**RYL-552 versus untreated: metabolites of Plasmodium falciparum-infected red blood cells**

MACS-purified trophozoite-stage Plasmodium falciparum-infected red blood cells were treated for 2.5 hours with ten times the IC50 of RYL-552 and compared with untreated cells. RYL-552 is an antimalarial quinolone that acts on the parasite's mitochondrial electron transport chain, as atovaquone does. In blood stages, that chain mainly regenerates ubiquinone for dihydroorotate dehydrogenase in de novo pyrimidine synthesis.

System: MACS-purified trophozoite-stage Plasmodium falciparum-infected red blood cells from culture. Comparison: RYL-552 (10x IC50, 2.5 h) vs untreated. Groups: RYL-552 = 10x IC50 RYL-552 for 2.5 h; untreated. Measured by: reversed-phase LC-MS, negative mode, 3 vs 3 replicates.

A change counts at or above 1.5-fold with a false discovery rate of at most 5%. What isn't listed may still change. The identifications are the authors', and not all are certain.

Of 119 compounds tested, 8 were higher and 7 lower in “RYL-552” than in “untreated”.

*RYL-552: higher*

| metabolite | factor | consistent replicates | q |
| --- | --- | --- | --- |
| Dihydroorotic acid | 10-fold | 3/3 | 5e-07 |
| N-Carbamoylaspartic acid | 4.4-fold | 3/3 | 5e-07 |
| Maleic acid | 3-fold | 3/3 | 3e-05 |
| Guanine | 1.7-fold | 3/3 | 0.0003 |
| dAMP | 1.7-fold | 3/3 | 0.001 |
| N-Acetylglucosamine 1-phosphate or N-Acetylglucosamine 6-phosphate | 1.7-fold | 3/3 | 0.0003 |
| GMP | 1.5-fold | 3/3 | 0.003 |
| Lysine | 1.5-fold | 3/3 | 0.003 |

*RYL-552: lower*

| metabolite | factor | consistent replicates | q |
| --- | --- | --- | --- |
| 4-Pyridoxic acid | 2.9-fold | 3/3 | 4e-05 |
| Malic acid | 2.3-fold | 3/3 | 0.0001 |
| Orotic acid | 2.1-fold | 3/3 | 0.0001 |
| Orotidine 5'-monophosphate | 2.1-fold | 3/3 | 0.002 |
| UMP | 1.9-fold | 3/3 | 4e-05 |
| Fumaric acid | 1.6-fold | 3/3 | 0.0008 |
| Pyruvic acid | 1.5-fold | 3/3 | 0.02 |

Dihydroorotic acid and N-carbamoylaspartic acid rise, while the downstream products orotic acid, orotidine 5'-monophosphate and UMP fall. This pattern points to a block at the dihydroorotate dehydrogenase step. Malic and fumaric acids, both tricarboxylic acid cycle intermediates, are also lower.